**pntaA – NAD(P) transhydrogenase subunit alpha part 1, Bordetella pertussis**

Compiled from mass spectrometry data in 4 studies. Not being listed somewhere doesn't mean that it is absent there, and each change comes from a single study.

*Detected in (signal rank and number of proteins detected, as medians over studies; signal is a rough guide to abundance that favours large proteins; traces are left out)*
cultured cells  no. 780 of 1500 (3 studies, 460 to 980)

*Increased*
Bordetella pertussis Tohama I cultured in Steiner-Scholte medium; hfq deletion vs wild type, both in iron-replete medium: 8.7-fold (n=4)
Bordetella pertussis Tohama I cultured in Steiner-Scholte medium; hfq deletion vs wild type, both in iron-depleted medium: 6.9-fold (n=4)